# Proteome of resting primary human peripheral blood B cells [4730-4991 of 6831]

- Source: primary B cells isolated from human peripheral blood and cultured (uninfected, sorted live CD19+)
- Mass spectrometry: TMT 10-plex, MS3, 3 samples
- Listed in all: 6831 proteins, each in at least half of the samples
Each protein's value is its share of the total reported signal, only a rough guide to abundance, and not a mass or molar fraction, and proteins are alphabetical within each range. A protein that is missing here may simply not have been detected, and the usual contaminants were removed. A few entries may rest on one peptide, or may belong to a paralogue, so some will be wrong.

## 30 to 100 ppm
{"gene name": "ABCB8", "name": "Mitochondrial potassium channel ATP-binding subunit"}
{"gene name": "ABL2", "name": "Tyrosine-protein kinase ABL2"}
{"gene name": "AGTPBP1", "name": "Cytosolic carboxypeptidase 1"}
{"gene name": "AKAP10", "name": "A-kinase anchor protein 10, mitochondrial"}
{"gene name": "AKR1B15", "name": "Aldo-keto reductase family 1 member B15"}
{"gene name": "ANAPC2", "name": "Anaphase-promoting complex subunit 2"}
{"gene name": "ANAPC4", "name": "Anaphase-promoting complex subunit 4"}
{"gene name": "ANK3", "name": "Ankyrin-3"}
{"gene name": "ANKZF1", "name": "tRNA endonuclease ANKZF1"}
{"gene name": "ANXA3", "name": "Annexin A3"}
{"gene name": "AP1G2", "name": "AP-1 complex subunit gamma-like 2"}
{"gene name": "AP5M1", "name": "AP-5 complex subunit mu-1"}
{"gene name": "APP", "name": "Amyloid-beta precursor protein"}
{"gene name": "ARHGAP26", "name": "Rho GTPase-activating protein 26"}
{"gene name": "ATP11C", "name": "Phospholipid-transporting ATPase IG"}
{"gene name": "ATP6V0A2", "name": "V-type proton ATPase 116 kDa subunit a 2"}
{"gene name": "ATXN7", "name": "Ataxin-7"}
{"gene name": "BCL7B", "name": "B-cell CLL/lymphoma 7 protein family member B"}
{"gene name": "BDP1", "name": "Transcription factor TFIIIB component B'' homolog"}
{"gene name": "BEND3", "name": "BEN domain-containing protein 3"}
{"gene name": "BEND5", "name": "BEN domain-containing protein 5"}
{"gene name": "BORCS7", "name": "BLOC-1-related complex subunit 7"}
{"gene name": "BRI3BP", "name": "BRI3-binding protein"}
{"gene name": "BSDC1", "name": "BSD domain-containing protein 1"}
{"gene name": "C15orf39", "name": "Uncharacterized protein C15orf39"}
{"gene name": "C16orf86", "name": "Uncharacterized protein C16orf86"}
{"gene name": "CASKIN2", "name": "Caskin-2"}
{"gene name": "CASP8AP2", "name": "CASP8-associated protein 2"}
{"gene name": "CCDC117", "name": "Coiled-coil domain-containing protein 117"}
{"gene name": "CDK2", "name": "Cyclin-dependent kinase 2"}
{"gene name": "CIP2A", "name": "Protein CIP2A"}
{"gene name": "CISD3", "name": "CDGSH iron-sulfur domain-containing protein 3, mitochondrial"}
{"gene name": "CNNM3", "name": "Metal transporter CNNM3"}
{"gene name": "CNR2", "name": "Cannabinoid receptor 2"}
{"gene name": "COMMD7", "name": "COMM domain-containing protein 7"}
{"gene name": "COQ8B", "name": "Atypical kinase COQ8B, mitochondrial"}
{"gene name": "CORO2B", "name": "Coronin-2B"}
{"gene name": "CTBS", "name": "Di-N-acetylchitobiase"}
{"gene name": "CTTN", "name": "Src substrate cortactin"}
{"gene name": "CUSTOS", "name": "Protein CUSTOS"}
{"gene name": "DBN1", "name": "Drebrin"}
{"gene name": "DCP2", "name": "m7GpppN-mRNA hydrolase"}
{"gene name": "DDB2", "name": "DNA damage-binding protein 2"}
{"gene name": "DDX19A", "name": "ATP-dependent RNA helicase DDX19A"}
{"gene name": "DUSP11", "name": "RNA/RNP complex-1-interacting phosphatase"}
{"gene name": "E2F4", "name": "Transcription factor E2F4"}
{"gene name": "EIF6", "name": "Eukaryotic translation initiation factor 6"}
{"gene name": "ENDOD1", "name": "Endonuclease domain-containing 1 protein"}
{"gene name": "ENGASE", "name": "Cytosolic endo-beta-N-acetylglucosaminidase"}
{"gene name": "EPC2", "name": "Enhancer of polycomb homolog 2"}
{"gene name": "ERCC1", "name": "DNA excision repair protein ERCC-1"}
{"gene name": "EXD2", "name": "Exonuclease 3'-5' domain-containing protein 2"}
{"gene name": "F8A1", "name": "40-kDa huntingtin-associated protein"}
{"gene name": "FBP1", "name": "Fructose-1,6-bisphosphatase 1"}
{"gene name": "FDFT1", "name": "Squalene synthase"}
{"gene name": "FIS1", "name": "Mitochondrial fission 1 protein"}
{"gene name": "FKBPL", "name": "FK506-binding protein-like"}
{"gene name": "FMNL2", "name": "Formin-like protein 2"}
{"gene name": "FRA10AC1", "name": "Protein FRA10AC1"}
{"gene name": "GNB5", "name": "Guanine nucleotide-binding protein subunit beta-5"}
{"gene name": "GPCPD1", "name": "Glycerophosphocholine phosphodiesterase GPCPD1"}
{"gene name": "GTPBP2", "name": "GTP-binding protein 2"}
{"gene name": "HACL1", "name": "2-hydroxyacyl-CoA lyase 1"}
{"gene name": "HAUS8", "name": "HAUS augmin-like complex subunit 8"}
{"gene name": "HCFC2", "name": "Host cell factor 2"}
{"gene name": "HERC3", "name": "Probable E3 ubiquitin-protein ligase HERC3"}
{"gene name": "HERC5", "name": "E3 ISG15--protein ligase HERC5"}
{"gene name": "HSF2", "name": "Heat shock factor protein 2"}
{"gene name": "ICOSLG", "name": "ICOS ligand"}
{"gene name": "IDNK", "name": "Probable gluconokinase"}
{"gene name": "IKBIP", "name": "Inhibitor of nuclear factor kappa-B kinase-interacting protein"}
{"gene name": "IKBKE", "name": "Inhibitor of nuclear factor kappa-B kinase subunit epsilon"}
{"gene name": "ITPKB", "name": "Inositol-trisphosphate 3-kinase B"}
{"gene name": "KAT14", "name": "Cysteine-rich protein 2-binding protein"}
{"gene name": "KDM5C", "name": "Lysine-specific demethylase 5C"}
{"gene name": "KNOP1", "name": "Lysine-rich nucleolar protein 1"}
{"gene name": "L2HGDH", "name": "L-2-hydroxyglutarate dehydrogenase, mitochondrial"}
{"gene name": "LYRM4", "name": "LYR motif-containing protein 4"}
{"gene name": "MAGT1", "name": "Dolichyl-diphosphooligosaccharide--protein glycosyltransferase subunit MAGT1"}
{"gene name": "MED10", "name": "Mediator of RNA polymerase II transcription subunit 10"}
{"gene name": "METTL1", "name": "tRNA (guanine-N(7)-)-methyltransferase"}
{"gene name": "MLLT6", "name": "Protein AF-17"}
{"gene name": "MRPL20", "name": "Large ribosomal subunit protein bL20m"}
{"gene name": "MRPL21", "name": "Large ribosomal subunit protein bL21m"}
{"gene name": "MRPL34", "name": "Large ribosomal subunit protein bL34m"}
{"gene name": "MRPL51", "name": "Large ribosomal subunit protein mL51"}
{"gene name": "MRPL55", "name": "Large ribosomal subunit protein mL55"}
{"gene name": "MT-ATP6", "name": "ATP synthase F(0) complex subunit a"}
{"gene name": "MTFR1L", "name": "Mitochondrial fission regulator 1-like"}
{"gene name": "NARF", "name": "Nuclear prelamin A recognition factor"}
{"gene name": "NCAPG2", "name": "Condensin-2 complex subunit G2"}
{"gene name": "NCBP2", "name": "Nuclear cap-binding protein subunit 2"}
{"gene name": "NR4A3", "name": "Nuclear receptor subfamily 4 group A member 3"}
{"gene name": "NUP42", "name": "Nucleoporin NUP42"}
{"gene name": "OSBPL7", "name": "Oxysterol-binding protein-related protein 7"}
{"gene name": "PCGF5", "name": "Polycomb group RING finger protein 5"}
{"gene name": "PDCL3", "name": "Phosducin-like protein 3"}
{"gene name": "PDSS2", "name": "All trans-polyprenyl-diphosphate synthase PDSS2"}
{"gene name": "PGAM5", "name": "Serine/threonine-protein phosphatase PGAM5, mitochondrial"}
{"gene name": "PGLS", "name": "6-phosphogluconolactonase"}
{"gene name": "PNKD", "name": "Probable thioesterase PNKD"}
{"gene name": "PPP1R13L", "name": "RelA-associated inhibitor"}
{"gene name": "PPP1R16B", "name": "Protein phosphatase 1 regulatory inhibitor subunit 16B"}
{"gene name": "PPTC7", "name": "Protein phosphatase PTC7 homolog"}
{"gene name": "PRDM15", "name": "PR domain zinc finger protein 15"}
{"gene name": "PRKCZ", "name": "Protein kinase C zeta type"}
{"gene name": "PRKX", "name": "cAMP-dependent protein kinase catalytic subunit PRKX"}
{"gene name": "PSTPIP2", "name": "Proline-serine-threonine phosphatase-interacting protein 2"}
{"gene name": "PTEN", "name": "Phosphatidylinositol 3,4,5-trisphosphate 3-phosphatase and dual-specificity protein phosphatase PTEN"}
{"gene name": "PUS10", "name": "tRNA pseudouridine synthase Pus10"}
{"gene name": "PWWP2B", "name": "PWWP domain-containing protein 2B"}
{"gene name": "RAB3D", "name": "Ras-related protein Rab-3D"}
{"gene name": "RARA", "name": "Retinoic acid receptor alpha"}
{"gene name": "RASA4", "name": "Ras GTPase-activating protein 4"}
{"gene name": "RASGRP3", "name": "Ras guanyl-releasing protein 3"}
{"gene name": "RCCD1", "name": "RCC1 domain-containing protein 1"}
{"gene name": "RELCH", "name": "RAB11-binding protein RELCH"}
{"gene name": "RGPD5", "name": "RANBP2-like and GRIP domain-containing protein 5/6"}
{"gene name": "RINL", "name": "Ras and Rab interactor-like protein"}
{"gene name": "RMDN3", "name": "Regulator of microtubule dynamics protein 3"}
{"gene name": "RNGTT", "name": "mRNA-capping enzyme"}
{"gene name": "RPS6KB1", "name": "Ribosomal protein S6 kinase beta-1"}
{"gene name": "RTN4", "name": "Reticulon-4"}
{"gene name": "RUNX2", "name": "Runt-related transcription factor 2"}
{"gene name": "SENP2", "name": "Sentrin-specific protease 2"}
{"gene name": "SFMBT2", "name": "Scm-like with four MBT domains protein 2"}
{"gene name": "SH2B2", "name": "SH2B adapter protein 2"}
{"gene name": "SLC25A40", "name": "Mitochondrial glutathione transporter SLC25A40"}
{"gene name": "SLC25A42", "name": "Mitochondrial coenzyme A transporter SLC25A42"}
{"gene name": "SLC27A4", "name": "Long-chain fatty acid transport protein 4"}
{"gene name": "SLC2A5", "name": "Solute carrier family 2, facilitated glucose transporter member 5"}
{"gene name": "SNRPC", "name": "U1 small nuclear ribonucleoprotein C"}
{"gene name": "SRSF8", "name": "Serine/arginine-rich splicing factor 8"}
{"gene name": "SSR4", "name": "Translocon-associated protein subunit delta"}
{"gene name": "STK33", "name": "Serine/threonine-protein kinase 33"}
{"gene name": "TAB1", "name": "TGF-beta-activated kinase 1 and MAP3K7-binding protein 1"}
{"gene name": "TANGO2", "name": "Transport and Golgi organization protein 2 homolog"}
{"gene name": "TBC1D22B", "name": "TBC1 domain family member 22B"}
{"gene name": "TDRKH", "name": "Tudor and KH domain-containing protein"}
{"gene name": "TFB2M", "name": "Dimethyladenosine transferase 2, mitochondrial"}
{"gene name": "TIMM17B", "name": "Mitochondrial import inner membrane translocase subunit Tim17-B"}
{"gene name": "TIMMDC1", "name": "Complex I assembly factor TIMMDC1, mitochondrial"}
{"gene name": "TLR7", "name": "Toll-like receptor 7"}
{"gene name": "TM9SF1", "name": "Transmembrane 9 superfamily member 1"}
{"gene name": "TMEM245", "name": "Transmembrane protein 245"}
{"gene name": "TNRC6A", "name": "Trinucleotide repeat-containing gene 6A protein"}
{"gene name": "TOMM40", "name": "Mitochondrial import receptor subunit TOM40 homolog"}
{"gene name": "TOMM5", "name": "Mitochondrial import receptor subunit TOM5 homolog"}
{"gene name": "TOR1A", "name": "Torsin-1A"}
{"gene name": "TRADD", "name": "Tumor necrosis factor receptor type 1-associated DEATH domain protein"}
{"gene name": "TRAF3", "name": "TNF receptor-associated factor 3"}
{"gene name": "TRAM1", "name": "Translocating chain-associated membrane protein 1"}
{"gene name": "TRAPPC2L", "name": "Trafficking protein particle complex subunit 2-like protein"}
{"gene name": "TRAPPC3", "name": "Trafficking protein particle complex subunit 3"}
{"gene name": "TRIM27", "name": "Zinc finger protein RFP"}
{"gene name": "TRPV2", "name": "Transient receptor potential cation channel subfamily V member 2"}
{"gene name": "UBE2H", "name": "Ubiquitin-conjugating enzyme E2 H"}
{"gene name": "UNG", "name": "Uracil-DNA glycosylase"}
{"gene name": "USP33", "name": "Ubiquitin carboxyl-terminal hydrolase 33"}
{"gene name": "USP40", "name": "Ubiquitin carboxyl-terminal hydrolase 40"}
{"gene name": "UVSSA", "name": "UV-stimulated scaffold protein A"}
{"gene name": "VWA5A", "name": "von Willebrand factor A domain-containing protein 5A"}
{"gene name": "WEE1", "name": "Wee1-like protein kinase"}
{"gene name": "XIAP", "name": "E3 ubiquitin-protein ligase XIAP"}
{"gene name": "XPO6", "name": "Exportin-6"}
{"gene name": "ZAP70", "name": "Tyrosine-protein kinase ZAP-70"}
{"gene name": "ZBTB9", "name": "Zinc finger and BTB domain-containing protein 9"}
{"gene name": "ZC3HAV1L", "name": "Zinc finger CCCH-type antiviral protein 1-like"}
{"gene name": "ZDHHC17", "name": "Palmitoyltransferase ZDHHC17"}
{"gene name": "ZDHHC2", "name": "Palmitoyltransferase ZDHHC2"}
{"gene name": "ZDHHC5", "name": "Palmitoyltransferase ZDHHC5"}
{"gene name": "ZFAND1", "name": "AN1-type zinc finger protein 1"}
{"gene name": "ZFPL1", "name": "Zinc finger protein-like 1"}
{"gene name": "ZNF174", "name": "Zinc finger protein 174"}

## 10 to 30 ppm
{"gene": "AARSD1", "protein name": "Alanyl-tRNA editing protein Aarsd1"}
{"gene": "ACD", "protein name": "Adrenocortical dysplasia protein homolog"}
{"gene": "ACTBL2", "protein name": "Beta-actin-like protein 2"}
{"gene": "ANKRD10", "protein name": "Ankyrin repeat domain-containing protein 10"}
{"gene": "ANKS1A", "protein name": "Ankyrin repeat and SAM domain-containing protein 1A"}
{"gene": "AP4B1", "protein name": "AP-4 complex subunit beta-1"}
{"gene": "ARHGEF12", "protein name": "Rho guanine nucleotide exchange factor 12"}
{"gene": "BCKDK", "protein name": "Branched-chain alpha-ketoacid dehydrogenase kinase"}
{"gene": "BCL7C", "protein name": "B-cell CLL/lymphoma 7 protein family member C"}
{"gene": "C2orf42", "protein name": "Uncharacterized protein C2orf42"}
{"gene": "CASP3", "protein name": "Caspase-3"}
{"gene": "CCDC71", "protein name": "Coiled-coil domain-containing protein 71"}
{"gene": "CCDC71L", "protein name": "Coiled-coil domain-containing protein 71L"}
{"gene": "CD53", "protein name": "Leukocyte surface antigen CD53"}
{"gene": "CENPH", "protein name": "Centromere protein H"}
{"gene": "CFAP298", "protein name": "Cilia- and flagella-associated protein 298"}
{"gene": "CYB5R3", "protein name": "NADH-cytochrome b5 reductase 3"}
{"gene": "D2HGDH", "protein name": "D-2-hydroxyglutarate dehydrogenase, mitochondrial"}
{"gene": "DDOST", "protein name": "Dolichyl-diphosphooligosaccharide--protein glycosyltransferase 48 kDa subunit"}
{"gene": "DDX49", "protein name": "Probable ATP-dependent RNA helicase DDX49"}
{"gene": "DNASE2", "protein name": "Deoxyribonuclease-2-alpha"}
{"gene": "DPP8", "protein name": "Dipeptidyl peptidase 8"}
{"gene": "FAM234A", "protein name": "Protein FAM234A"}
{"gene": "FAM50B", "protein name": "Protein FAM50B"}
{"gene": "FAM98C", "protein name": "Protein FAM98C"}
{"gene": "FBXL4", "protein name": "F-box/LRR-repeat protein 4"}
{"gene": "FBXO3", "protein name": "F-box only protein 3"}
{"gene": "FCMR", "protein name": "Immunoglobulin mu Fc receptor"}
{"gene": "FCRLA", "protein name": "Fc receptor-like A"}
{"gene": "FES", "protein name": "Tyrosine-protein kinase Fes/Fps"}
{"gene": "FKBP1A", "protein name": "Peptidyl-prolyl cis-trans isomerase FKBP1A"}
{"gene": "FTSJ1", "protein name": "tRNA (cytidine(32)/guanosine(34)-2'-O)-methyltransferase"}
{"gene": "GABPB2", "protein name": "GA-binding protein subunit beta-2"}
{"gene": "GAN", "protein name": "Gigaxonin"}
{"gene": "GOLGA1", "protein name": "Golgin subfamily A member 1"}
{"gene": "GPAT4", "protein name": "Glycerol-3-phosphate acyltransferase 4"}
{"gene": "HCCS", "protein name": "Holocytochrome c-type synthase"}
{"gene": "HSD17B7", "protein name": "3-keto-steroid reductase/17-beta-hydroxysteroid dehydrogenase 7"}
{"gene": "ISCA2", "protein name": "Iron-sulfur cluster assembly 2 homolog, mitochondrial"}
{"gene": "KBTBD8", "protein name": "Kelch repeat and BTB domain-containing protein 8"}
{"gene": "KIF1B", "protein name": "Kinesin-like protein KIF1B"}
{"gene": "LRRC58", "protein name": "Leucine-rich repeat-containing protein 58"}
{"gene": "LSM3", "protein name": "U6 snRNA-associated Sm-like protein LSm3"}
{"gene": "LYRM1", "protein name": "LYR motif-containing protein 1"}
{"gene": "MED11", "protein name": "Mediator of RNA polymerase II transcription subunit 11"}
{"gene": "METTL5", "protein name": "rRNA N(6)-adenosine-methyltransferase METTL5"}
{"gene": "MMRN1", "protein name": "Multimerin-1"}
{"gene": "MRPS27", "protein name": "Small ribosomal subunit protein mS27"}
{"gene": "MTRF1L", "protein name": "Peptide chain release factor 1-like, mitochondrial"}
{"gene": "NDUFAB1", "protein name": "Acyl carrier protein, mitochondrial"}
{"gene": "NEK4", "protein name": "Serine/threonine-protein kinase Nek4"}
{"gene": "NLRC5", "protein name": "Protein NLRC5"}
{"gene": "NUBP2", "protein name": "Cytosolic Fe-S cluster assembly factor NUBP2"}
{"gene": "ODF2L", "protein name": "Protein BCAP"}
{"gene": "P2RX4", "protein name": "P2X purinoceptor 4"}
{"gene": "PARL", "protein name": "Presenilin-associated rhomboid-like protein, mitochondrial"}
{"gene": "PASK", "protein name": "PAS domain-containing serine/threonine-protein kinase"}
{"gene": "PEX3", "protein name": "Peroxisomal biogenesis factor 3"}
{"gene": "PHF12", "protein name": "PHD finger protein 12"}
{"gene": "PIN1", "protein name": "Peptidyl-prolyl cis-trans isomerase NIMA-interacting 1"}
{"gene": "PTPRCAP", "protein name": "Protein tyrosine phosphatase receptor type C-associated protein"}
{"gene": "RAF1", "protein name": "RAF proto-oncogene serine/threonine-protein kinase"}
{"gene": "RBKS", "protein name": "Ribokinase"}
{"gene": "RBMX2", "protein name": "RNA-binding motif protein, X-linked 2"}
{"gene": "RBX1", "protein name": "E3 ubiquitin-protein ligase RBX1"}
{"gene": "RCOR1", "protein name": "REST corepressor 1"}
{"gene": "RFXAP", "protein name": "Regulatory factor X-associated protein"}
{"gene": "RIMOC1", "protein name": "RAB7A-interacting MON1-CCZ1 complex subunit 1"}
{"gene": "RNF146", "protein name": "E3 ubiquitin-protein ligase RNF146"}
{"gene": "RNF166", "protein name": "E3 ubiquitin-protein ligase RNF166"}
{"gene": "SCAMP4", "protein name": "Secretory carrier-associated membrane protein 4"}
{"gene": "SERP1", "protein name": "Stress-associated endoplasmic reticulum protein 1"}
{"gene": "SLAMF1", "protein name": "Signaling lymphocytic activation molecule"}
{"gene": "SLC30A6", "protein name": "Zinc transporter 6"}
{"gene": "SPATA20", "protein name": "Spermatogenesis-associated protein 20"}
{"gene": "SPIN1", "protein name": "Spindlin-1"}
{"gene": "STARD3NL", "protein name": "STARD3 N-terminal-like protein"}
{"gene": "TBC1D14", "protein name": "TBC1 domain family member 14"}
{"gene": "TDG", "protein name": "G/T mismatch-specific thymine DNA glycosylase"}
{"gene": "TMCO1", "protein name": "Calcium load-activated calcium channel"}
{"gene": "TMED3", "protein name": "Transmembrane emp24 domain-containing protein 3"}
{"gene": "TRIOBP", "protein name": "TRIO and F-actin-binding protein"}
{"gene": "TTI1", "protein name": "TELO2-interacting protein 1 homolog"}
{"gene": "TTI2", "protein name": "TELO2-interacting protein 2"}
{"gene": "UCK1", "protein name": "Uridine-cytidine kinase 1"}
{"gene": "WRN", "protein name": "Bifunctional 3'-5' exonuclease/ATP-dependent helicase WRN"}
{"gene": "ZHX1", "protein name": "Zinc fingers and homeoboxes protein 1"}
{"gene": "ZNF777", "protein name": "Zinc finger protein 777"}